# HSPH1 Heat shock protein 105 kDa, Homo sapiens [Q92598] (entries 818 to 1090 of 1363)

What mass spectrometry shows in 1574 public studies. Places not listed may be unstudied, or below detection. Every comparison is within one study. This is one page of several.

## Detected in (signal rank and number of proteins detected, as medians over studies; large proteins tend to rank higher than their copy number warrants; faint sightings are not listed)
  alveolar type 2 epithelial cells	no. 1400 of 2600 (1 study)
  left ventricle	no. 1900 of 5000 (5 studies, 1600 to 2600)
  jejunal mucosa	no. 2200 of 6400 (1 study)
  craniopharyngioma	no. 1700 of 3600 (1 study)
  thyroid	no. 1300 of 2100 (2 studies, 1100 to 1500)
  myocardium	no. 2200 of 6000 (1 study)
  1411H cells	no. 1300 of 2100 (1 study)
  adrenal medulla	no. 1400 of 2400 (1 study)
  trigeminal ganglion	no. 1400 of 2300 (1 study)
  mitral valve	no. 1600 of 3000 (1 study)
  right ventricle myocardium	no. 1500 of 2600 (1 study)
  aortic valve	no. 1800 of 3800 (1 study)
  NUGC-4 cells	no. 1400 of 2300 (1 study)
  skull bone marrow	no. 2000 of 4300 (1 study)
  KM12 cells	no. 2200 of 5500 (2 studies, 1500 to 3000)
  skin	no. 1800 of 3400 (9 studies, middle half 1200 to 1900)
  visceral adipose tissue	no. 1500 of 2500 (1 study)
  kidney tubules	no. 2100 of 5000 (1 study)
  stratum corneum	no. 1800 of 3500 (1 study)
  blood neutrophils	no. 2100 of 4800 (2 studies, 1700 to 2500)
  heart	no. 1800 of 3500 (2 studies, 970 to 2600)
  thrombus	no. 1500 of 2300 (1 study)
  amniotic fluid cells	no. 1600 of 2700 (1 study)
  neutrophils	no. 2000 of 3800 (2 studies, 540 to 3400)
  placental villi (Homo sapiens with Zika virus)	no. 1800 of 3200 (1 study)
  intestine	no. 1500 of 2200 (1 study)
  exocrine pancreas parenchyma	no. 1600 of 2500 (1 study)
  jejunal enterocytes	no. 2600 of 6200 (1 study)
  hepatocytes	no. 2200 of 4300 (6 studies, 1100 to 2900)
  left ventricle myocardium	no. 1700 of 2700 (1 study)
  placental villi	no. 1900 of 3200 (1 study)
  blood	no. 2000 of 3400 (1 study)
  temporal artery	no. 2400 of 4200 (1 study)
  Ishikawa cells	no. 2800 of 5400 (2 studies, 1300 to 4200)
  femoral artery	no. 2300 of 3600 (1 study)
  mammary xenograft tumor (Homo sapiens with Mus musculus)	no. 3600 of 8100 (1 study)
  occipital artery	no. 2600 of 4200 (1 study)
  anterior lens capsule	no. 3000 of 5500 (1 study)
  skin tumor	no. 3400 of 6500 (1 study)
  right atrial appendage	no. 2700 of 3900 (1 study)
  GP2d cells	no. 4000 of 6200 (1 study)

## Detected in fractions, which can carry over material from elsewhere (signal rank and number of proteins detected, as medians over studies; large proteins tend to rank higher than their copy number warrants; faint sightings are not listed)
  HEK293T cells, gel filtration complex fractions	no. 22 of 1500 (1 study)
  fibroblasts, cytosol (Homo sapiens with Murine respirovirus)	no. 53 of 5900 (1 study)
  fibroblasts, cytosol	no. 54 of 6100 (1 study)
  HNSCC cell lines, culture medium	no. 65 of 3000 (1 study)
  Huh7 cells, cytoplasm	no. 97 of 5700 (1 study)
  SW1573 cells, culture medium	no. 46 of 970 (1 study)
  SUIT-2 cells, culture medium	no. 64 of 1900 (1 study)
  OE21 cells, culture medium	no. 52 of 1200 (1 study)
  LS1034 cells, culture medium	no. 120 of 5700 (1 study)
  MDA-MB-231 cells, culture medium	no. 82 of 2800 (2 studies, 56 to 110)
  HCT116 cells, cytoplasm	no. 91 of 3000 (2 studies, 30 to 150)
  MIA PaCa-2 cells, soluble fraction	no. 80 of 2000 (1 study)
  N/TERT keratinocytes, cell surface	no. 97 of 2800 (1 study)
  MT-2 cells, culture medium (Homo sapiens with human T-lymphotropic virus 1)	no. 55 of 830 (1 study)
  Huh7 cells, culture medium	no. 72 of 1400 (1 study)
  DiFi cells, supermeres	no. 63 of 1100 (2 studies, 61 to 65)
  colorectal cancer cell lines, culture medium	no. 130 of 4100 (1 study)
  MDA-MB-231 cells, sheddome supernatant	no. 92 of 2100 (1 study)
  HF-TERT fibroblasts, cell surface (Homo sapiens with human cytomegalovirus)	no. 84 of 1700 (1 study)
  DiFi cells, extracellular nanoparticles	no. 74 of 1300 (1 study)
  K562 cells, NP-40-soluble fraction	no. 160 of 5400 (1 study)
  hippocampus, lysis buffer extract	no. 150 of 4300 (1 study)
  MIA PaCa-2 cells, culture medium	no. 120 of 2600 (2 studies, 72 to 160)
  SW480 cells, culture medium	no. 140 of 3700 (2 studies, 140 to 150)
  U937 cells, culture medium	no. 110 of 2100 (1 study)
  H1703 cells, culture medium	no. 82 of 1100 (1 study)
  lung cancer cell lines, culture medium	no. 160 of 4100 (1 study)
  H522 cells, culture medium	no. 90 of 1300 (1 study)
  HEK293 cells, cytosol	no. 150 of 3500 (1 study)
  brain, total lysate	no. 90 of 1100 (1 study)
  HEK293 cells, soluble fraction	no. 190 of 4300 (1 study)
  cerebral cortex, synaptoneurosomes	no. 220 of 5400 (1 study)
  KE-37 cells, centrosomes	no. 170 of 3000 (1 study)
  cancer-associated fibroblasts, culture medium	no. 200 of 4100 (1 study)
  bronchoalveolar lavage fluid, depleted of abundant proteins	no. 130 of 1700 (1 study)
  MEG-01 cells, secretome	no. 160 of 2300 (1 study)
  MDA-MB-468 cells, culture medium	no. 160 of 2400 (1 study)
  brain microvascular endothelial cells, culture medium	no. 140 of 1700 (1 study)
  pancreatic ductal adenocarcinoma cells, secretome	no. 190 of 3100 (1 study)
  HCT116 cells, culture medium	no. 170 of 2400 (2 studies, 150 to 180)
  hippocampus, RIPA buffer extract	no. 220 of 4200 (1 study)
  MOLM-14 cells, extracellular vesicles	no. 180 of 2800 (1 study)
  HT-29 cells, culture medium	no. 170 of 2200 (1 study)
  WI-26 fibroblasts, culture medium	no. 160 of 2000 (1 study)
  COLO 205 cells, culture medium	no. 170 of 2200 (1 study)
  BLaER1 cells, chromatin	no. 260 of 4800 (1 study)
  white matter, extracellular vesicles	no. 220 of 3500 (1 study)
  glioblastoma cells, culture medium	no. 180 of 2300 (2 studies, 98 to 260)
  Ewing sarcoma xenograft tumors, plasma membrane (Homo sapiens with Mus musculus)	no. 160 of 1800 (1 study)
  MOLM-13 cells, mitochondria	no. 180 of 2100 (1 study)
  HEK293T cells, FUS droplets	no. 190 of 2400 (1 study)
  NCI-H2081 cells, culture medium	no. 150 of 1400 (1 study)
  frontal cortex, sarkosyl-insoluble fraction	no. 180 of 2100 (1 study)
  HEK293T cells, culture medium	no. 160 of 1600 (1 study)
  MCF-7 cells, culture medium	no. 100 of 580 (1 study)
  pancreatic cancer cell lines, cell surface	no. 250 of 3600 (1 study)
  HCC4018 cells, culture medium	no. 160 of 1500 (1 study)
  frontal cortex, high-speed pellet	no. 140 of 1100 (1 study)
  JEG-3 cells, extracellular vesicles (Homo sapiens with Zika virus)	no. 170 of 1600 (1 study)
  PANC-1 cells, culture medium	no. 200 of 2200 (2 studies, 110 to 300)
  MHCCLM3 cells, extracellular vesicles	no. 170 of 1500 (1 study)
  HT-29 cells, extracellular vesicles	no. 220 of 2300 (1 study)
  naive pluripotent stem cells, chromatin	no. 340 of 5600 (1 study)
  AMO-1 cells, cell surface	no. 210 of 2200 (1 study)
  prostate cancer cells, culture medium	no. 270 of 3600 (2 studies, 160 to 380)
  K562 cells, lysosomal insoluble fraction	no. 270 of 3600 (1 study)
  MHCC97L cells, extracellular vesicles	no. 180 of 1500 (1 study)
  primary NK cells, extracellular vesicles	no. 200 of 1700 (1 study)
  iPSC-derived cortical neurons, insoluble fraction	no. 270 of 3200 (1 study)
  H1650 cells, culture medium	no. 130 of 730 (1 study)
  BxPC-3 cells, extracellular vesicles	no. 290 of 3600 (2 studies, 120 to 460)
  retina, lysis buffer extract	no. 330 of 4400 (1 study)
  pancreatic cancer cell lines, culture medium	no. 270 of 2900 (2 studies, 73 to 470)
  SW480 cells, extracellular vesicles	no. 200 of 1600 (2 studies, 160 to 250)
  COLO 205 cells, extracellular vesicles	no. 240 of 2100 (1 study)
  H2228 cells, culture medium	no. 190 of 1300 (1 study)
  HaCaT cells, culture medium	no. 180 of 1100 (3 studies, 130 to 210)
  MDA-MB-231 cells, cytosol	no. 340 of 4200 (1 study)
  BxPC-3 cells, culture medium	no. 270 of 2600 (1 study)
  JEG-3 cells, extracellular vesicles	no. 220 of 1600 (1 study)
  keratinocytes, integrin adhesion complexes	no. 210 of 1500 (1 study)
  brain, sarkosyl-insoluble fraction	no. 270 of 2500 (1 study)
  NCI-H358 cells in decellularized lung scaffold, extracellular matrix extract (Homo sapiens with Rattus norvegicus)	no. 300 of 3000 (1 study)
  U2OS cells, SDS-insoluble fraction	no. 180 of 1000 (1 study)
  frontal cortex, aggregate-depleted supernatant	no. 220 of 1500 (1 study)
  A431 cells, culture medium	no. 190 of 1100 (1 study)
  HEK293 cells, culture medium	no. 290 of 2500 (1 study)
  HBEC34-KT cells, culture medium	no. 210 of 1400 (1 study)
  MDA-MB-231 cells, extracellular vesicles	no. 260 of 1900 (3 studies, 210 to 320)
  HCT116 cells, nucleus	no. 350 of 3500 (3 studies, 280 to 1400)
  PC-3 cells, membranes	no. 400 of 4600 (1 study)
  BV-173 cells, cell surface	no. 300 of 2500 (1 study)
  fibroblasts, culture medium	no. 120 of 400 (1 study)
  breast cancer cell lines, culture medium	no. 230 of 1500 (1 study)
  SiHa cells, cytoplasm	no. 280 of 2200 (1 study)
  H1299 cells, nuclear inclusions	no. 350 of 3300 (1 study)
  angular gyrus, Sarkosyl-soluble fraction	no. 390 of 4000 (1 study)
  iPSC-derived astrocytes, culture medium	no. 350 of 3100 (1 study)
  PC-3 cells, extracellular vesicles	no. 300 of 2300 (2 studies, 180 to 430)
  pancreatic cancer cells, culture medium	no. 230 of 1300 (1 study)
  HUVEC, culture medium	no. 360 of 3100 (1 study)
  MT-2 cells, extracellular vesicles (Homo sapiens with human T-lymphotropic virus 1)	no. 150 of 570 (1 study)
  virions (Human betaherpesvirus 5 with Homo sapiens)	no. 310 of 2300 (2 studies, 150 to 460)
  pancreatic cancer stem cells, culture medium	no. 240 of 1400 (1 study)
  HS-5 cells, culture medium	no. 290 of 1900 (1 study)
  16HBE14o- cells, microvesicles	no. 410 of 3800 (1 study)
  HEK293F cells, cytosol	no. 360 of 2900 (1 study)
  Caco-2 cells, culture medium	no. 310 of 2200 (1 study)
  angular gyrus, sarkosyl-insoluble fraction	no. 580 of 7500 (1 study)
  SH-SY5Y cells, mitochondria	no. 370 of 3000 (1 study)
  middle frontal gyrus, membranes	no. 280 of 1700 (1 study)
  Expi293F cells, extracellular vesicles	no. 370 of 2900 (1 study)
  BEAS-2B cells, cytoplasm	no. 430 of 3800 (1 study)
  keratinocytes, culture medium	no. 280 of 1600 (1 study)
  H1975 cells, culture medium	no. 240 of 1200 (1 study)
  Brodmann area 39 cortex, sarkosyl-insoluble fraction	no. 250 of 1200 (1 study)
  MHCC97L cells, culture medium	no. 240 of 1100 (1 study)
  IMR-90 cells, soluble fraction	no. 600 of 7100 (1 study)
  HCT116 cells, extracellular vesicles	no. 310 of 1800 (1 study)
  NGP cells, plasma membrane	no. 540 of 5500 (1 study)
  brain microvascular endothelial cells, extracellular vesicles (Homo sapiens with Escherichia coli)	no. 250 of 1200 (1 study)
  HEK293F cells, cytoplasm	no. 550 of 5700 (1 study)
  RPE1 cells, DNA-protein cross-links	no. 340 of 2200 (1 study)
  brain, extracellular vesicles	no. 360 of 2400 (2 studies, 290 to 430)
  SU-DHL-5 cells, chromatin	no. 420 of 3400 (1 study)
  MCF-7 cells, extracellular vesicles	no. 330 of 2000 (4 studies, 8 to 710)
  spinal cord, synaptoneurosomes	no. 540 of 5500 (1 study)
  NB-EBC1 cells, plasma membrane	no. 520 of 5000 (1 study)
  MIA PaCa-2 cells, membranes	no. 350 of 2300 (1 study)
  fetal cortex cerebroids, cellular CHAPS-soluble fraction	no. 400 of 2700 (1 study)
  3D bone model, culture medium	no. 370 of 2300 (1 study)
  C-33 A cells, cytoplasm	no. 380 of 2300 (1 study)
  tumoroids, culture medium	no. 220 of 760 (1 study)
  PANC-1 cells, extracellular vesicles	no. 400 of 2500 (1 study)
  trophectoderm stem cells, extracellular vesicles	no. 380 of 2300 (1 study)
  THP-1 cells, culture medium	no. 360 of 2000 (1 study)
  seminal plasma, extracellular vesicles	no. 380 of 2200 (1 study)
  NBL-S cells, plasma membrane	no. 580 of 4800 (1 study)
  T128 cells, cell surface	no. 440 of 2800 (1 study)
  breast cancer bone metastatic cells, Dact1 condensates	no. 280 of 1100 (1 study)
  neuroblastoma tumoroids, culture medium	no. 300 of 1200 (1 study)
  retina, extracellular vesicles	no. 300 of 1300 (1 study)
  prefrontal cortex, large extracellular vesicles	no. 280 of 1100 (1 study)
  LAPC-4 cells, extracellular vesicles	no. 650 of 5600 (1 study)
  MIHA cells, extracellular vesicles	no. 370 of 1800 (1 study)
  A549 cells, culture medium	no. 470 of 2900 (2 studies, 270 to 670)
  BEL-1 cells, cell surface	no. 430 of 2300 (1 study)
  myotubes, culture medium	no. 450 of 2500 (1 study)
  16HBE14o- cells, microvesicles (Homo sapiens with Mycobacteroides abscessus)	no. 610 of 4500 (1 study)
  BxPC-3 cells, extracellular vesicles (Homo sapiens with Rattus norvegicus)	no. 280 of 960 (1 study)
  foreskin fibroblasts, cytoplasm	no. 720 of 5900 (1 study)
  nasal epithelial cells, mucus	no. 590 of 4000 (1 study)
  fibroblasts, nucleus (Homo sapiens with Murine respirovirus)	no. 780 of 6600 (1 study)
  cancer-associated myofibroblasts, culture medium	no. 300 of 1000 (1 study)
  MM.1S cells, cell surface	no. 520 of 2900 (1 study)
  iPSC-derived astrocytes, extracellular vesicles (Homo sapiens with JC polyomavirus)	no. 580 of 3600 (1 study)
  Man-13 embryonic stem cells, culture medium	no. 470 of 2300 (1 study)
  fibroblasts, nucleus	no. 800 of 6600 (1 study)
  bronchial epithelial cells, mucus	no. 620 of 4000 (1 study)
  apoptotic bodies, extracellular vesicles	no. 470 of 2200 (1 study)
  AsPC-1 cells, culture medium	no. 360 of 1300 (1 study)
  substantia nigra pars compacta, neuromelanin granules	no. 340 of 1200 (1 study)
  brain microvascular endothelial cells, extracellular vesicles	no. 400 of 1500 (3 studies, 330 to 400)
  blood serum, depleted of abundant proteins	no. 350 of 1200 (1 study)
  LNCaP cells, extracellular vesicles	no. 630 of 3800 (1 study)
  HEK293T cells, lysosomes	no. 520 of 2600 (1 study)
  pancreatic stellate cells, culture medium	no. 470 of 2100 (1 study)
  Caco-2 cells, extracellular vesicles	no. 430 of 1700 (1 study)
  SEM cells, cell surface	no. 510 of 2400 (1 study)
  U2OS cells, mitochondria-enriched membranes	no. 660 of 3900 (1 study)
  NCI-H358 tumoroids, extracellular matrix extract	no. 540 of 2500 (1 study)
  neuroblastoma xenograft, plasma membrane	no. 700 of 4300 (1 study)
  Jurkat cells, extracellular vesicles	no. 660 of 3600 (1 study)
  A549 cells, early endosomes (Homo sapiens with Influenza A virus)	no. 940 of 7400 (1 study)
  LoVo cells, culture medium	no. 510 of 2100 (1 study)
  KOPN-8 cells, cell surface	no. 510 of 2100 (1 study)
  iPSC-derived astrocytes, extracellular vesicles	no. 660 of 3600 (1 study)
  KBM-7 cells, chromatin	no. 630 of 3200 (1 study)
  engineered vascular tissue, soluble extract	no. 1000 of 8100 (1 study)
  RS4;11 cells, cell surface	no. 580 of 2600 (1 study)
  HEK293T cells, extracellular vesicles	no. 540 of 2300 (4 studies, 190 to 710)
  HPDE cells, culture medium	no. 500 of 2000 (1 study)
  HEK293 cells, nucleoplasm	no. 680 of 3700 (2 studies, 670 to 700)
  metastatic melanoma tissue, extracellular vesicles	no. 880 of 6000 (1 study)
  HD-MB03 cells, nucleus	no. 520 of 2200 (1 study)
  fetal cortex cerebroids, soluble ECM fraction	no. 600 of 2800 (1 study)
  brain white matter, myelin	no. 770 of 4600 (1 study)
  LoVo cells, extracellular vesicles	no. 510 of 2000 (1 study)
  IMR-5 cells, plasma membrane	no. 770 of 4500 (1 study)
  AC16 cells, extracellular vesicles	no. 530 of 2000 (1 study)
  fetal cortex cerebroids, insoluble extracellular matrix fraction	no. 590 of 2500 (1 study)
  A549 cells, late endosomes (Homo sapiens with Influenza A virus)	no. 1000 of 7200 (1 study)
  substantia nigra, neuromelanin granules	no. 520 of 1800 (1 study)
  NLF cells, plasma membrane	no. 830 of 4300 (1 study)
  KM12L4a cells, culture medium	no. 680 of 2700 (1 study)
  Kelly cells, plasma membrane	no. 750 of 3400 (1 study)
  SH-SY5Y cells, plasma membrane	no. 890 of 4600 (1 study)
  plasma cells, cell surface	no. 780 of 3500 (1 study)
  SUP-B15 cells, cell surface	no. 640 of 2300 (1 study)
  HCT116 cells, membranes	no. 820 of 3800 (1 study)
  vascular smooth muscle cells, extracellular vesicles	no. 830 of 3900 (1 study)
  iPSC-derived motor neurons, synaptosomes	no. 790 of 3300 (1 study)
  engineered vascular tissue, ECM-enriched extract (guanidine)	no. 1200 of 7800 (1 study)
  BEAS-2B cells, nucleus	no. 850 of 3600 (1 study)
  K562 cells, lysosomes	no. 880 of 3700 (1 study)
  L363 cells, cell surface	no. 790 of 3000 (1 study)
  virions (Zaire ebolavirus with Homo sapiens)	no. 840 of 3300 (1 study)
  EBV B lymphoblastoid cells, cell surface	no. 780 of 2700 (1 study)
  KG-1a cells, SMA-resistant membranes	no. 790 of 2700 (1 study)
  U2OS cells, nucleus	no. 870 of 3100 (1 study)
  MDA-MB-231 cells, membranes	no. 1000 of 4300 (1 study)
  kidney organoids, extracellular matrix	no. 950 of 3500 (1 study)
  retina, RIPA buffer extract	no. 1100 of 4600 (1 study)
  cerebral cortex, microvessels	no. 1300 of 6100 (1 study)
  SK-N-BE(2)-C cells, plasma membrane	no. 1200 of 4900 (1 study)
  U2OS cells, mitochondrial membranes	no. 1000 of 3600 (1 study)
  kidney organoids, cellular fraction	no. 1100 of 4100 (1 study)
  colorectal cancer organoids, culture medium	no. 1100 of 3700 (1 study)
  HEK293 cells, chromatin	no. 1200 of 4500 (1 study)
  ASC52telo cells, extracellular vesicles	no. 1100 of 3700 (1 study)
  Huh7 cells, nucleus	no. 1200 of 4200 (1 study)
  HEK293T cells, microsomes	no. 1700 of 6400 (1 study)
  iPSC-derived cardiac fibroblast matrix, decellularized extracellular matrix	no. 1700 of 5700 (1 study)

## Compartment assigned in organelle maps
  cytosol	U2OS cells, NCI-H2009 cells, HFFF2 cells, HEK293 cells, SGBS preadipocytes, THP-1 cells, HaCaT cells, iPSC-CMs, CFBE41o- cells, A549 cells

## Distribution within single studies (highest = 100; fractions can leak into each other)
  pleura cancer cell lines 100, bone cancer cell lines 84, autonomic ganglia cancer cell lines 80, esophagus cancer cell lines 78, down to prostate cancer cell lines 46
  HBMEC/ciB cells plasma membrane 100, HBMEC/ciB cells crude membranes 90, hCMEC/D3 cells crude membranes 43, hCMEC/D3 cells plasma membrane 42
  BT-549 cells 100, LCC2 cells 86, HCC1954 cells 83, HCC1937 cells 83, down to HCC70 cells 48
  BT-20 cells 100, HCC38 cells 71, CAL-51 cells 63, MCF7 cells 61, down to T47D cells 37
  BT-549 cells 100, HCC1937 cells 79, HCC2157 cells 73, MDA-MB-453 cells 66, down to MDA-MB-231 cells 46
  liver sinusoidal endothelial cells 100, hepatic stellate cells 69, Kupffer cells 42, hepatocytes 11
  HT-29 cells 100, induced pluripotent stem cells 32, RKO cells 26
  BEL-1 cells cell surface 100, BV-173 cells cell surface 97, SEM cells cell surface 85, RS4;11 cells cell surface 73, down to TOM-1 cells cell surface 27